alaS – Alanine--tRNA ligase in Enterococcus faecalis [Q835J8]

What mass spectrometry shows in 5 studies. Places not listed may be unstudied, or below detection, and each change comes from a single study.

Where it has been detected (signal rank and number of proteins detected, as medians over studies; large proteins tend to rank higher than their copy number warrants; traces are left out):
  cultured cells	#82 of 1700 (3 studies, 30 to 770)
  biofilm (Proteus mirabilis with Enterococcus faecalis)	#400 of 5000 (1 study)

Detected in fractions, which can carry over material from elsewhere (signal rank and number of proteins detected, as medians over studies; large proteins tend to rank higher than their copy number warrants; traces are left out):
  cultured cells, soluble fraction	#160 of 1500 (1 study)

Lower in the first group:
  6 h vs 1 h after dilution into fresh BHI — Enterococcus faecalis OG1RF cultures in BHI broth — 1.4× (n=3)